# Translation initiation factor IF3-2, chloroplastic (IF3-2), Arabidopsis thaliana

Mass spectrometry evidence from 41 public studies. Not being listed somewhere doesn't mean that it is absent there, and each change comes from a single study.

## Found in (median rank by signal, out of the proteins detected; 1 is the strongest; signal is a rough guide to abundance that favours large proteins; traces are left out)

rosette	rank 1000 of 3800 (3 studies, 630 to 1500)
whole plant	rank 1200 of 4600 (5 studies, 710 to 2500)
shoot	rank 1200 of 4400 (5 studies, 390 to 2100)
leaf	rank 1100 of 2600 (10 studies, middle half 800 to 1300)
seedling	rank 1500 of 4100 (16 studies, middle half 1100 to 1600)
seedling (Arabidopsis thaliana with Actinacidiphila cocklensis)	rank 1400 of 2400 (1 study)
phyllosphere (Methylobacterium extorquens with Arabidopsis thaliana)	rank 1400 of 2200 (1 study)
seedling (Arabidopsis thaliana with Actinacidiphila bryophytorum)	rank 1500 of 2400 (1 study)
leaf epidermis (Arabidopsis thaliana with Fusarium graminearum)	rank 2000 of 3600 (1 study)
leaf epidermis	rank 2500 of 3700 (1 study)

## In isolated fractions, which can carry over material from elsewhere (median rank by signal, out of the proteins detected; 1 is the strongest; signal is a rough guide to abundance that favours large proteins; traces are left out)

chloroplasts	rank 1000 of 3700 (1 study)

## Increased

whole seedlings of Arabidopsis thaliana Col-0 grown 3 days in the dark | 24 h white light vs 0 h (etiolated) | 2.8-fold (n=3)
whole seedlings of Arabidopsis thaliana Col-0 grown 3 days in the dark | 48 h white light vs 0 h (etiolated) | 4.2-fold (n=3)
whole seedlings of Arabidopsis thaliana Col-0 grown 3 days in the dark | 72 h white light vs 0 h (etiolated) | 4.7-fold (n=3)
whole seedlings of Arabidopsis thaliana Col-0 grown 3 days in the dark | 96 h white light vs 0 h (etiolated) | 4.9-fold (n=3)

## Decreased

seedlings of Arabidopsis thaliana Col-0 | 150 mM NaCl for 2 days vs untreated, in Col-0 | 2.6-fold (n=3)
6-day-old Arabidopsis thaliana Col-0 seedlings | lincomycin vs untreated, in Col-0 | 4.6-fold (n=3)
Arabidopsis thaliana Col-0 plants | carbon starvation vs control with carbon | 2.6-fold (n=4)
Arabidopsis thaliana Col-0 plants | nitrogen starvation vs control with nitrogen | 5.3-fold (n=4)
Arabidopsis thaliana plants | carbon starvation vs control with carbon, in atg5 knockout | 3.5-fold (n=4)
Arabidopsis thaliana plants | nitrogen starvation vs control with nitrogen, in atg5 knockout | 3.5-fold (n=4); this study has 4 more such comparisons

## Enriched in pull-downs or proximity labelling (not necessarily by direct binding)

oligo(dT) RNA interactome capture pull-downs from leaves of mature Arabidopsis thaliana Col-0 plants | UV crosslinked vs non-crosslinked oligo(dT) capture | 11-fold (n=4)